**PMI1 Mannose-6-phosphate isomerase in Candida albicans**

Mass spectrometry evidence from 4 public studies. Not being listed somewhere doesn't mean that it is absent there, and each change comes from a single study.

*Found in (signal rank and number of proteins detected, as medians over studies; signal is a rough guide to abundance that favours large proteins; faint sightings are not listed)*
* cultured cells; no. 430 of 3600 (3 studies, 220 to 710)
* bone marrow-derived macrophages (Mus musculus with Candida albicans); no. 1500 of 9300 (1 study)

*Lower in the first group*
* Lee medium vs YNB minimal medium, in Candida albicans SC5314 cells: 1.9-fold (n=4)
* Spider medium vs YNB minimal medium, in Candida albicans SC5314 cells: 2.5-fold (n=4)